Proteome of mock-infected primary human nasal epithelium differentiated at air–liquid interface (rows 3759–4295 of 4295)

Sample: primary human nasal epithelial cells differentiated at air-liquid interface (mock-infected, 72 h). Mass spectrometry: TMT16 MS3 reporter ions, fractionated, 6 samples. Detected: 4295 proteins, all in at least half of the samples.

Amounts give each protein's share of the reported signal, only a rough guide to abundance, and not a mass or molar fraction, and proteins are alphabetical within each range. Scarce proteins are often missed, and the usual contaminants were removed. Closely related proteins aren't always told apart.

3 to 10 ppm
- AACS, Acetoacetyl-CoA synthetase
- AAGAB, Alpha- and gamma-adaptin-binding protein p34
- AHR, Aryl hydrocarbon receptor
- AKNA, Microtubule organization protein AKNA
- ANKMY2, Ankyrin repeat and MYND domain-containing protein 2
- ANKRD17, Ankyrin repeat domain-containing protein 17
- ARFGEF3, Brefeldin A-inhibited guanine nucleotide-exchange protein 3
- ARHGEF12, Rho guanine nucleotide exchange factor 12
- ARHGEF16, Rho guanine nucleotide exchange factor 16
- ARK2N, Protein ARK2N
- ARMC9, LisH domain-containing protein ARMC9
- ARMCX3, Armadillo repeat-containing X-linked protein 3
- ARRDC1, Arrestin domain-containing protein 1
- ASMTL, Probable bifunctional dTTP/UTP pyrophosphatase/methyltransferase protein
- ATXN7L3B, Ataxin-7-like protein 3B
- BABAM2, BRISC and BRCA1-A complex member 2
- BBS5, BBSome complex member BBS5
- CADM4, Cell adhesion molecule 4
- CALML4, Calmodulin-like protein 4
- CARM1, Histone-arginine methyltransferase CARM1
- CC2D1B, Coiled-coil and C2 domain-containing protein 1B
- CCNT2, Cyclin-T2
- CD74, HLA class II histocompatibility antigen gamma chain
- CDC73, Parafibromin
- CEP78, Centrosomal protein of 78 kDa
- CFAP74, Cilia- and flagella-associated protein 74
- CFL2, Cofilin-2
- CHCHD6, MICOS complex subunit MIC25
- CHMP4C, Charged multivesicular body protein 4c
- CLCC1, Chloride channel CLIC-like protein 1
- CLPB, Mitochondrial disaggregase
- CNOT3, CCR4-NOT transcription complex subunit 3
- COL17A1, Collagen alpha-1(XVII) chain
- CRACR2A, EF-hand calcium-binding domain-containing protein 4B
- CRYZL1, Quinone oxidoreductase-like protein 1
- CSNK1E, Casein kinase I isoform epsilon
- CXADR, Coxsackievirus and adenovirus receptor
- CYP51A1, Lanosterol 14-alpha demethylase
- CYTH2/CYTH3, Cytohesin-2
- DCAF1, DDB1- and CUL4-associated factor 1
- DDX60, Probable ATP-dependent RNA helicase DDX60
- DNAJC16, DnaJ homolog subfamily C member 16
- DNTTIP2, Deoxynucleotidyltransferase terminal-interacting protein 2
- EEFSEC, Selenocysteine-specific elongation factor
- EFR3A, Protein EFR3 homolog A
- EHD2, EH domain-containing protein 2
- ELMO3, Engulfment and cell motility protein 3
- ELP2, Elongator complex protein 2
- ELP3, Elongator complex protein 3
- EPB41L5, Band 4.1-like protein 5
- EPM2AIP1, EPM2A-interacting protein 1
- ERCC2, General transcription and DNA repair factor IIH helicase subunit XPD
- ETV6, Transcription factor ETV6
- EXOC6, Exocyst complex component 6
- EXOC6B, Exocyst complex component 6B
- EXPH5, Exophilin-5
- FARP2, FERM, ARHGEF and pleckstrin domain-containing protein 2
- FRG1, Protein FRG1
- GADD45GIP1, Large ribosomal subunit protein mL64
- GALNT1, Polypeptide N-acetylgalactosaminyltransferase 1
- GATAD2B, Transcriptional repressor p66-beta
- GATC, Glutamyl-tRNA(Gln) amidotransferase subunit C, mitochondrial
- GLRX5, Glutaredoxin-related protein 5, mitochondrial
- GPCPD1, Glycerophosphocholine phosphodiesterase GPCPD1
- GPR89A/GPR89B, Golgi pH regulator A
- GRHL2, Grainyhead-like protein 2 homolog
- GRK2, Beta-adrenergic receptor kinase 1
- GSDME, Gasdermin-E
- GTF3C5, General transcription factor 3C polypeptide 5
- GUF1, Translation factor GUF1, mitochondrial
- HMCES, Abasic site processing protein HMCES
- HS1BP3, HCLS1-binding protein 3
- ING1, Inhibitor of growth protein 1
- INPP4B, Inositol polyphosphate 4-phosphatase type II
- IQCE, IQ domain-containing protein E
- IRAK1/NEK2, Interleukin-1 receptor-associated kinase 1
- ITCH, E3 ubiquitin-protein ligase Itchy homolog
- KGD4, Alpha-ketoglutarate dehydrogenase component 4
- KHNYN, Protein KHNYN
- KIAA0319L, Dyslexia-associated protein KIAA0319-like protein
- KIAA1143, Uncharacterized protein KIAA1143
- KIAA1671, Uncharacterized protein KIAA1671
- KIF19, Kinesin-like protein KIF19
- KRR1, KRR1 small subunit processome component homolog
- KRTCAP3, Keratinocyte-associated protein 3
- LRCH4, Leucine-rich repeat and calponin homology domain-containing protein 4
- LRRC1, Leucine-rich repeat-containing protein 1
- MAEA, E3 ubiquitin-protein transferase MAEA
- MCAM, Cell surface glycoprotein MUC18
- MGAT1, Alpha-1,3-mannosyl-glycoprotein 2-beta-N-acetylglucosaminyltransferase
- MISP3, Uncharacterized protein MISP3
- MMAA, Methylmalonic aciduria type A protein, mitochondrial
- MOB2, MOB kinase activator 2
- MOSPD2, Motile sperm domain-containing protein 2
- MRPL17, Large ribosomal subunit protein bL17m
- MRPS22, Small ribosomal subunit protein mS22
- MTIF3, Translation initiation factor IF-3, mitochondrial
- MTX3, Metaxin-3
- NAA30, N-alpha-acetyltransferase 30
- NADSYN1, Glutamine-dependent NAD(+) synthetase
- NAGLU, Alpha-N-acetylglucosaminidase
- NBEAL2, Neurobeachin-like protein 2
- NDE1, Nuclear distribution protein nudE homolog 1
- NDUFAF2, NADH dehydrogenase [ubiquinone] 1 alpha subcomplex assembly factor 2
- NEK10, Serine/threonine-protein kinase Nek10
- NELFE, Negative elongation factor E
- NIPBL, Nipped-B-like protein
- NOL6, Nucleolar protein 6
- NOP16, Nucleolar protein 16
- NR2F1/NR2F2/NR2F6, COUP transcription factor 1
- NSUN7, Putative methyltransferase NSUN7
- OSBPL9, Oxysterol-binding protein-related protein 9
- P4HA2, Prolyl 4-hydroxylase subunit alpha-2
- PAFAH1B2, Platelet-activating factor acetylhydrolase IB subunit alpha2
- PARP10, Protein mono-ADP-ribosyltransferase PARP10
- PDE6D, Retinal rod rhodopsin-sensitive cGMP 3',5'-cyclic phosphodiesterase subunit delta
- PDIA5, Protein disulfide-isomerase A5
- PDLIM2, PDZ and LIM domain protein 2
- PDLIM7, PDZ and LIM domain protein 7
- PHACTR4, Phosphatase and actin regulator 4
- PI4K2A, Phosphatidylinositol 4-kinase type 2-alpha
- PIH1D2, PIH1 domain-containing protein 2
- PLD2, Phospholipase D2
- PNISR, Arginine/serine-rich protein PNISR
- PNPLA6, Patatin-like phospholipase domain-containing protein 6
- POGLUT1, Protein O-glucosyltransferase 1
- POLD1, DNA polymerase delta catalytic subunit
- POLD2, DNA polymerase delta subunit 2
- POLR2I, DNA-directed RNA polymerase II subunit RPB9
- POM121/POM121C/POMZP3, Nuclear envelope pore membrane protein POM 121
- PPIE, Peptidyl-prolyl cis-trans isomerase E
- PPP6R3, Serine/threonine-protein phosphatase 6 regulatory subunit 3
- PRKCZ, Protein kinase C zeta type
- PRRC2B, Protein PRRC2B
- PSMG1, Proteasome assembly chaperone 1
- PSMG4, Proteasome assembly chaperone 4
- PTK7, Inactive tyrosine-protein kinase 7
- Q6ZSR9, Uncharacterized protein FLJ45252
- RAB24, Ras-related protein Rab-24
- RABAC1, Prenylated Rab acceptor protein 1
- RAD21, Double-strand-break repair protein rad21 homolog
- RASA1, Ras GTPase-activating protein 1
- RBM19, Probable RNA-binding protein 19
- RBM42, RNA-binding protein 42
- RNF14, E3 ubiquitin-protein ligase RNF14
- RPL22L1, Ribosomal protein eL22-like
- RRAGC/RRAGD, Ras-related GTP-binding protein C
- SAA1/SAA2, Serum amyloid A-1 protein
- SBF1, Myotubularin-related protein 5
- SHROOM3, Protein Shroom3
- SIN3A, Paired amphipathic helix protein Sin3a
- SIRT2, NAD-dependent protein deacetylase sirtuin-2
- SLC4A2, Anion exchange protein 2
- SMG6, Telomerase-binding protein EST1A
- SMIM7, Small integral membrane protein 7
- SMYD5, Protein-lysine N-trimethyltransferase SMYD5
- SNX9, Sorting nexin-9
- SP100, Nuclear autoantigen Sp-100
- SP110, Sp110 nuclear body protein
- SPG11, Spatacsin
- SPNS1, Protein spinster homolog 1
- SQLE, Squalene monooxygenase
- SSU72, RNA polymerase II subunit A C-terminal domain phosphatase SSU72
- STEAP4, Metalloreductase STEAP4
- STX17, Syntaxin-17
- SUN2, SUN domain-containing protein 2
- SUPT6H, Transcription elongation factor SPT6
- TBC1D23, TBC1 domain family member 23
- TBCC, Tubulin-specific chaperone C
- TBL3, Transducin beta-like protein 3
- TCTE1, Dynein regulatory complex subunit 5
- TDRD7, Tudor domain-containing protein 7
- TFIP11, Tuftelin-interacting protein 11
- TLL2/BMP1/TLL1, Tolloid-like protein 2
- TLR3, Toll-like receptor 3
- TMX4, Thioredoxin-related transmembrane protein 4
- TOMM22, Mitochondrial import receptor subunit TOM22 homolog
- TRAPPC12, Trafficking protein particle complex subunit 12
- TRMT5, tRNA (guanine(37)-N(1))-methyltransferase
- TSPAN14, Tetraspanin-14
- TTC38, Tetratricopeptide repeat protein 38
- UBE2E2, Ubiquitin-conjugating enzyme E2 E2
- UBE4B, Ubiquitin conjugation factor E4 B
- UBFD1, Ubiquitin domain-containing protein UBFD1
- UBR2, E3 ubiquitin-protein ligase UBR2
- USP19, Ubiquitin carboxyl-terminal hydrolase 19
- VARS2, Valine--tRNA ligase, mitochondrial
- VAV1, Proto-oncogene vav
- VCPIP1, Deubiquitinating protein VCPIP1
- WASHC3, WASH complex subunit 3
- WDR36, WD repeat-containing protein 36
- WDR87, WD repeat-containing protein 87
- YIPF6, Protein YIPF6
- YTHDF3, YTH domain-containing family protein 3
- ZKSCAN1, Zinc finger protein with KRAB and SCAN domains 1
- ZNF512B, Zinc finger protein 512B

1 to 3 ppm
- ABCB10, ATP-binding cassette sub-family B member 10, mitochondrial
- ACOT11, Acyl-coenzyme A thioesterase 11
- ADSS1, Adenylosuccinate synthetase isozyme 1
- AFTPH, Aftiphilin
- AIDA, Axin interactor, dorsalization-associated protein
- AKAP13, A-kinase anchor protein 13
- AKAP17A, A-kinase anchor protein 17A
- ALDH1B1, Aldehyde dehydrogenase X, mitochondrial
- ALOX15B, Polyunsaturated fatty acid lipoxygenase ALOX15B
- AMACR, Alpha-methylacyl-CoA racemase
- AP4E1, AP-4 complex subunit epsilon-1
- ARHGAP27, Rho GTPase-activating protein 27
- ARHGAP39, Rho GTPase-activating protein 39
- ARHGEF18, Rho guanine nucleotide exchange factor 18
- ARHGEF40, Rho guanine nucleotide exchange factor 40
- ARL13B, ADP-ribosylation factor-like protein 13B
- ARL2BP, ADP-ribosylation factor-like protein 2-binding protein
- ATE1, Arginyl-tRNA--protein transferase 1
- ATG5, Autophagy protein 5
- ATOX1, Copper transport protein ATOX1
- ATP2A3, Sarcoplasmic/endoplasmic reticulum calcium ATPase 3
- ATPAF2, ATP synthase mitochondrial F1 complex assembly factor 2
- ATRN, Attractin
- ATXN3, Ataxin-3
- BCAP29, B-cell receptor-associated protein 29
- BCKDK, Branched-chain alpha-ketoacid dehydrogenase kinase
- BMS1, Ribosome biogenesis protein BMS1 homolog
- BRI3BP/ARHGEF17, BRI3-binding protein
- C11orf68, UPF0696 protein C11orf68
- C17orf75, Protein Njmu-R1
- C5orf22, UPF0489 protein C5orf22
- CA5B, Carbonic anhydrase 5B, mitochondrial
- CAB39L, Calcium-binding protein 39-like
- CABCOCO1, Ciliary-associated calcium-binding coiled-coil protein 1
- CAMSAP1, Calmodulin-regulated spectrin-associated protein 1
- CDC40, Pre-mRNA-processing factor 17
- CDK11B/CDK11A, Cyclin-dependent kinase 11B
- CEACAM6, Cell adhesion molecule CEACAM6
- CEP162, Centrosomal protein of 162 kDa
- CFAP119, Cilia- and flagella-associated protein 119
- CFAP47, Cilia- and flagella-associated protein 47
- CFAP65, Cilia- and flagella-associated protein 65
- CFAP73, Cilia- and flagella-associated protein 73
- CLCN7, H(+)/Cl(-) exchange transporter 7
- CLSTN1, Calsyntenin-1
- CMPK2, UMP-CMP kinase 2, mitochondrial
- CNOT11, CCR4-NOT transcription complex subunit 11
- CNOT9, CCR4-NOT transcription complex subunit 9
- COMMD1, COMM domain-containing protein 1
- CPSF2, Cleavage and polyadenylation specificity factor subunit 2
- CRELD1, Protein disulfide isomerase CRELD1
- CRNN, Cornulin
- CTPS1, CTP synthase 1
- CTSV, Cathepsin L2
- CWC27, Spliceosome-associated protein CWC27 homolog
- CWF19L1, CWF19-like protein 1
- CYFIP2, Cytoplasmic FMR1-interacting protein 2
- DCAF8, DDB1- and CUL4-associated factor 8
- DDX20, Probable ATP-dependent RNA helicase DDX20
- DDX24, ATP-dependent RNA helicase DDX24
- DDX27, Probable ATP-dependent RNA helicase DDX27
- DDX41, Probable ATP-dependent RNA helicase DDX41
- DDX52, Probable ATP-dependent RNA helicase DDX52
- DHX16, Pre-mRNA-splicing factor ATP-dependent RNA helicase DHX16
- DHX57, Putative ATP-dependent RNA helicase DHX57
- DIP2A, Disco-interacting protein 2 homolog A
- DMAP1, DNA methyltransferase 1-associated protein 1
- DNAAF8, Dynein axonemal assembly factor 8
- DOCK1, Dedicator of cytokinesis protein 1
- EDC4, Enhancer of mRNA-decapping protein 4
- EFCAB6, EF-hand calcium-binding domain-containing protein 6
- EFL1, Elongation factor-like GTPase 1
- EGLN1, Egl nine homolog 1
- EHBP1L1, EH domain-binding protein 1-like protein 1
- ELF1, ETS-related transcription factor Elf-1
- ELMO2, Engulfment and cell motility protein 2
- EMC3, ER membrane protein complex subunit 3
- EMG1, Ribosomal RNA small subunit methyltransferase NEP1
- ENO4, Enolase 4
- ENTPD3, Ectonucleoside triphosphate diphosphohydrolase 3
- EPS15, Epidermal growth factor receptor substrate 15
- ERAP2, Endoplasmic reticulum aminopeptidase 2
- ERC1, ELKS/Rab6-interacting/CAST family member 1
- ESPN, Espin
- EXOSC2, Exosome complex component RRP4
- F8A1, 40-kDa huntingtin-associated protein
- FAM177A1, Protein FAM177A1
- FAM83F, Protein FAM83F
- FASTKD2, FAST kinase domain-containing protein 2, mitochondrial
- FCSK, L-fucose kinase
- FER, Tyrosine-protein kinase Fer
- FN1, Fibronectin
- FN3K, Fructosamine-3-kinase
- FNBP1, Formin-binding protein 1
- FNDC3B, Fibronectin type III domain-containing protein 3B
- GEMIN5, Gem-associated protein 5
- GIT1, ARF GTPase-activating protein GIT1
- GIT2, ARF GTPase-activating protein GIT2
- GNE, Bifunctional UDP-N-acetylglucosamine 2-epimerase/N-acetylmannosamine kinase
- GNG12, Guanine nucleotide-binding protein G(I)/G(S)/G(O) subunit gamma-12
- GOLIM4, Golgi integral membrane protein 4
- GTF3C1, General transcription factor 3C polypeptide 1
- GTF3C4, General transcription factor 3C polypeptide 4
- GUK1, Guanylate kinase
- GYS1, Glycogen [starch] synthase, muscle
- HBS1L, HBS1-like protein
- HEATR1, HEAT repeat-containing protein 1
- HLA-DRB1, HLA class II histocompatibility antigen, DRB1 beta chain
- HLA-E, HLA class I histocompatibility antigen, alpha chain E
- HOOK2, Protein Hook homolog 2
- IFIT5, Interferon-induced protein with tetratricopeptide repeats 5
- INF2, Inverted formin-2
- IQSEC1, IQ motif and SEC7 domain-containing protein 1
- ITFG1, T-cell immunomodulatory protein
- ITPR1/ITPR2, Inositol 1,4,5-trisphosphate-gated calcium channel ITPR1
- IVL, Involucrin
- KAT7, Histone acetyltransferase KAT7
- KIAA0753, Protein moonraker
- KIDINS220, Kinase D-interacting substrate of 220 kDa
- KRI1, Protein KRI1 homolog
- LARP4B, La-related protein 4B
- LNPK, Endoplasmic reticulum junction formation protein lunapark
- LPCAT4, Lysophospholipid acyltransferase LPCAT4
- LRRC49, Leucine-rich repeat-containing protein 49
- LRRFIP2, Leucine-rich repeat flightless-interacting protein 2
- LSG1, Large subunit GTPase 1 homolog
- MAP2K1, Dual specificity mitogen-activated protein kinase kinase 1
- MAP7D1, MAP7 domain-containing protein 1
- MAPRE2, Microtubule-associated protein RP/EB family member 2
- MCM3, DNA replication licensing factor MCM3
- MCMBP, Mini-chromosome maintenance complex-binding protein
- MEGF8, Multiple epidermal growth factor-like domains protein 8
- METTL13, eEF1A lysine and N-terminal methyltransferase
- METTL26, Methyltransferase-like 26
- MFF, Mitochondrial fission factor
- MFGE8, Lactadherin
- MFN2, Mitofusin-2
- MIA2, Melanoma inhibitory activity protein 2
- MID1/MID2, E3 ubiquitin-protein ligase Midline-1
- MIOS, GATOR2 complex protein MIOS
- MLPH, Melanophilin
- MMP14, Matrix metalloproteinase-14
- MMS19, MMS19 nucleotide excision repair protein homolog
- MRPL15, Large ribosomal subunit protein uL15m
- MRPS14, Small ribosomal subunit protein uS14m
- MRPS16, Small ribosomal subunit protein bS16m
- MRPS28, Small ribosomal subunit protein bS1m
- MSH3, DNA mismatch repair protein Msh3
- MTFR1L, Mitochondrial fission regulator 1-like
- MTG1, Mitochondrial ribosome-associated GTPase 1
- MTSS2, Protein MTSS 2
- MYADM, Myeloid-associated differentiation marker
- MYCBP2, E3 ubiquitin-protein ligase MYCBP2
- MYO9B, Unconventional myosin-IXb
- NAA25, N-alpha-acetyltransferase 25, NatB auxiliary subunit
- NFXL1, NF-X1-type zinc finger protein NFXL1
- NHSL1, NHS-like protein 1
- NMNAT1, Nicotinamide/nicotinic acid mononucleotide adenylyltransferase 1
- NOL3, Nucleolar protein 3
- NR2C2AP, Nuclear receptor 2C2-associated protein
- NUDT16/NUDT16L1, U8 snoRNA-decapping enzyme
- NUP58, Nucleoporin p58/p45
- OGA, Protein O-GlcNAcase
- OGFOD2, 2-oxoglutarate and iron-dependent oxygenase domain-containing protein 2
- OSBPL11, Oxysterol-binding protein-related protein 11
- OTULIN, Ubiquitin thioesterase otulin
- PALMD, Palmdelphin
- PCNT, Pericentrin
- PDP1, [Pyruvate dehydrogenase [acetyl-transferring]]-phosphatase 1, mitochondrial
- PEX6, Peroxisomal ATPase PEX6
- PGS1, CDP-diacylglycerol--glycerol-3-phosphate 3-phosphatidyltransferase, mitochondrial
- PHF14, PHD finger protein 14
- PHKG2, Phosphorylase b kinase gamma catalytic chain, liver/testis isoform
- PIGS, GPI-anchor transamidase component PIGS
- PITPNM3, Membrane-associated phosphatidylinositol transfer protein 3
- PLEKHA1, Pleckstrin homology domain-containing family A member 1
- PLEKHA6, Pleckstrin homology domain-containing family A member 6
- POLR2G, DNA-directed RNA polymerase II subunit RPB7
- PPIL6, Probable inactive peptidyl-prolyl cis-trans isomerase-like 6
- PPP1R12C, Protein phosphatase 1 regulatory subunit 12C
- PPP1R8, Nuclear inhibitor of protein phosphatase 1
- PPP4R2, Serine/threonine-protein phosphatase 4 regulatory subunit 2
- PRKD2, Serine/threonine-protein kinase D2
- PRPF38B, Pre-mRNA-splicing factor 38B
- PTEN, Phosphatidylinositol 3,4,5-trisphosphate 3-phosphatase and dual-specificity protein phosphatase PTEN
- PTPN13, Tyrosine-protein phosphatase non-receptor type 13
- PUM3, Pumilio homolog 3
- RAB23, Ras-related protein Rab-23
- RAB36, Ras-related protein Rab-36
- RAB37, Ras-related protein Rab-37
- RBBP5, Retinoblastoma-binding protein 5
- RBCK1, RanBP-type and C3HC4-type zinc finger-containing protein 1
- RBP1, Retinol-binding protein 1
- RFC3, Replication factor C subunit 3
- RHBDL2, Rhomboid-related protein 2
- RPTOR, Regulatory-associated protein of mTOR
- RRM1, Ribonucleoside-diphosphate reductase large subunit
- RRP1B, Ribosomal RNA processing protein 1 homolog B
- RSPH10B/RSPH10B2, Radial spoke head 10 homolog B
- RUNX1, Runt-related transcription factor 1
- RWDD4, RWD domain-containing protein 4
- SARAF, Store-operated calcium entry-associated regulatory factor
- SCYL1, N-terminal kinase-like protein
- SDCCAG8, Serologically defined colon cancer antigen 8
- SDF2L1, Stromal cell-derived factor 2-like protein 1
- SDK1, Protein sidekick-1
- SEC14L3, SEC14-like protein 3
- SELENOS, Selenoprotein S
- SETD2, Histone-lysine N-methyltransferase SETD2
- SFXN4, Sideroflexin-4
- SLC11A2, Natural resistance-associated macrophage protein 2
- SLC30A5, Proton-coupled zinc antiporter SLC30A5
- SLC4A1AP, Kanadaptin
- SLFN13, Schlafen family member 13
- SLMAP, Sarcolemmal membrane-associated protein
- SMAP1, Stromal membrane-associated protein 1
- SMAP2, Stromal membrane-associated protein 2
- SMCHD1, Structural maintenance of chromosomes flexible hinge domain-containing protein 1
- SOWAHC, Ankyrin repeat domain-containing protein SOWAHC
- SPTLC2, Serine palmitoyltransferase 2
- SRPK2, SRSF protein kinase 2
- STRN3, Striatin-3
- TANC1, Protein TANC1
- TATDN3, Deoxyribonuclease TATDN3
- TELO2, Telomere length regulation protein TEL2 homolog
- THNSL1, Threonine synthase-like 1
- THOC1, THO complex subunit 1
- TJAP1, Tight junction-associated protein 1
- TLE3, Transducin-like enhancer protein 3
- TMEM175, Endosomal/lysosomal proton channel TMEM175
- TMF1, TATA element modulatory factor
- TMLHE, Trimethyllysine dioxygenase, mitochondrial
- TMPRSS4, Transmembrane protease serine 4
- TMX2, Thioredoxin-related transmembrane protein 2
- TOM1L1, TOM1-like protein 1
- TOR4A, Torsin-4A
- TRABD, TraB domain-containing protein
- TRAPPC6B, Trafficking protein particle complex subunit 6B
- TRIM21, E3 ubiquitin-protein ligase TRIM21
- TRIM32, E3 ubiquitin-protein ligase TRIM32
- TRMT61A, tRNA (adenine(58)-N(1))-methyltransferase catalytic subunit TRMT61A
- TRPM4, Transient receptor potential cation channel subfamily M member 4
- TSC2, Tuberin
- TSC22D4, TSC22 domain family protein 4
- TTC27, Tetratricopeptide repeat protein 27
- UBE2O, (E3-independent) E2 ubiquitin-conjugating enzyme
- UBL3, Ubiquitin-like protein 3
- UBR1, E3 ubiquitin-protein ligase UBR1
- UFSP2, Ufm1-specific protease 2
- UTP6, U3 small nucleolar RNA-associated protein 6 homolog
- VANGL2, Vang-like protein 2
- VAV2, Guanine nucleotide exchange factor VAV2
- VPS13A, Intermembrane lipid transfer protein VPS13A
- VPS45, Vacuolar protein sorting-associated protein 45
- VRK2, Serine/threonine-protein kinase VRK2
- WDR81, WD repeat-containing protein 81
- WNT9A, Protein Wnt-9a
- WRAP53, Telomerase Cajal body protein 1
- XPOT, Exportin-T
- YIF1B, Protein YIF1B
- ZDHHC13, Palmitoyltransferase ZDHHC13
- ZFYVE21, Zinc finger FYVE domain-containing protein 21
- ZGPAT, Zinc finger CCCH-type with G patch domain-containing protein
- ZMYND12, Zinc finger MYND domain-containing protein 12
- ZNF787, Zinc finger protein 787
- ZNHIT2, Zinc finger HIT domain-containing protein 2
- ZNRF2, E3 ubiquitin-protein ligase ZNRF2

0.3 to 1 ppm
- ADGRE5, Adhesion G protein-coupled receptor E5
- AHCTF1, Protein ELYS
- ALPL, Alkaline phosphatase, tissue-nonspecific isozyme
- AMPD2, AMP deaminase 2
- ARHGEF2, Rho guanine nucleotide exchange factor 2
- ARMC2, Armadillo repeat-containing protein 2
- ARRB1, Beta-arrestin-1
- ATP6V1F, V-type proton ATPase subunit F
- CEACAM1, Cell adhesion molecule CEACAM1
- CEP170, Centrosomal protein of 170 kDa
- CFAP221, Cilia- and flagella-associated protein 221
- CIAO2B, Cytosolic iron-sulfur assembly component 2B
- CLCA4, Calcium-activated chloride channel regulator 4
- CLIC3, Chloride intracellular channel protein 3
- CPNE8, Copine-8
- CRACR2B, EF-hand calcium-binding domain-containing protein 4A
- CRBN, Protein cereblon
- CUL9/CUL7, Cullin-9
- DMRTA2, Doublesex- and mab-3-related transcription factor A2
- DNAJC21, DnaJ homolog subfamily C member 21
- DNMT1, DNA (cytosine-5)-methyltransferase 1
- DST, Dystonin
- DTX3, Probable E3 ubiquitin-protein ligase DTX3
- EIF2D, Eukaryotic translation initiation factor 2D
- EPSTI1, Epithelial-stromal interaction protein 1
- FAM83E, Protein FAM83E
- GCC2, GRIP and coiled-coil domain-containing protein 2
- GTPBP6, Putative GTP-binding protein 6
- HECTD1, E3 ubiquitin-protein ligase HECTD1
- HELZ2, 3'-5' exoribonuclease HELZ2
- IDO1, Indoleamine 2,3-dioxygenase 1
- IMP3, U3 small nucleolar ribonucleoprotein protein IMP3
- KCNRG, Potassium channel regulatory protein
- KCTD18, BTB/POZ domain-containing protein KCTD18
- LAS1L, Ribosomal biogenesis protein LAS1L
- LDLR, Low-density lipoprotein receptor
- LYAR, Cell growth-regulating nucleolar protein
- MAP4K4, Mitogen-activated protein kinase kinase kinase kinase 4
- MBLAC2, Acyl-coenzyme A thioesterase MBLAC2
- MCM6, DNA replication licensing factor MCM6
- NEK4, Serine/threonine-protein kinase Nek4
- NHS, Actin remodeling regulator NHS
- NUP85, Nuclear pore complex protein Nup85
- PCIF1, mRNA (2'-O-methyladenosine-N(6)-)-methyltransferase
- PDF, Peptide deformylase, mitochondrial
- POGZ, Pogo transposable element with ZNF domain
- PPP1R14B, Protein phosphatase 1 regulatory subunit 14B
- PSEN1, Presenilin-1
- RBFOX2, RNA binding protein fox-1 homolog 2
- RIN1, Ras and Rab interactor 1
- RTKN, Rhotekin
- SCAI, Protein SCAI
- SLC1A4, Neutral amino acid transporter A
- SLC4A11, Solute carrier family 4 member 11
- SLC7A2, Cationic amino acid transporter 2
- SMC6, Structural maintenance of chromosomes protein 6
- SMN1, Survival motor neuron protein
- SPAST, Spastin
- TBC1D13, TBC1 domain family member 13
- TECPR1, Tectonin beta-propeller repeat-containing protein 1
- TIMM8B, Mitochondrial import inner membrane translocase subunit Tim8 B
- TRAF3IP2, E3 ubiquitin ligase TRAF3IP2
- TRIP11, Thyroid receptor-interacting protein 11
- TUBGCP3, Gamma-tubulin complex component 3
- UBTD2, Ubiquitin domain-containing protein 2
- WDR26, WD repeat-containing protein 26
- ZNF830, Zinc finger protein 830

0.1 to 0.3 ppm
- ELAC2, Zinc phosphodiesterase ELAC protein 2
- MED24, Mediator of RNA polymerase II transcription subunit 24
- RETREG2, Reticulophagy regulator 2
- SPAG9, C-Jun-amino-terminal kinase-interacting protein 4
- UBE3C, Ubiquitin-protein ligase E3C
- UNC13D, Protein unc-13 homolog D
- ZNRD2, Protein ZNRD2